# Epidermal growth factor receptor pathway substrate 8 (EPS8) in Sus scrofa [A0A287BJX5]

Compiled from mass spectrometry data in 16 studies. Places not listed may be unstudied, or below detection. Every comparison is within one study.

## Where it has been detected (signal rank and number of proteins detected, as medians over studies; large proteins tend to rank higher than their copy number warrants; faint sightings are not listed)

- anterior pituitary cells [rank 780 of 6400 (1 study)]
- IPEC-J2 cells [rank 540 of 2000 (1 study)]
- IPEC-J2 cells (Sus scrofa with Salmonella enterica) [rank 910 of 2100 (1 study)]
- pancreatic ductal organoids [rank 2200 of 8300 (1 study)]
- endometrium [rank 1900 of 5100 (1 study)]
- distal colon [rank 2100 of 3200 (1 study)]
- kidney [rank 2200 of 3300 (1 study)]
- granulosa cells [rank 2800 of 4300 (1 study)]
- left ventricle [rank 3100 of 5000 (1 study)]
- right ventricle [rank 3200 of 5000 (1 study)]
- lung [rank 3700 of 6100 (1 study)]
- left atrium [rank 3400 of 5200 (1 study)]
- right atrium [rank 3500 of 5200 (1 study)]
- liver [rank 3700 of 5600 (1 study)]
- pituitary gland [rank 4100 of 6400 (1 study)]

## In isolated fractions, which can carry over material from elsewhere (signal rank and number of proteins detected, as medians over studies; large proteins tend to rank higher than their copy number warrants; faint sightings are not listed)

- seminal plasma, extracellular vesicles [rank 66 of 1500 (4 studies, 18 to 130)]

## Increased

- Duchenne muscular dystrophy model (DMD exon 52 deletion) vs wild type — skeletal muscle (tibialis cranialis) of 3.5-month-old pigs — quantified only in DMD (n=3)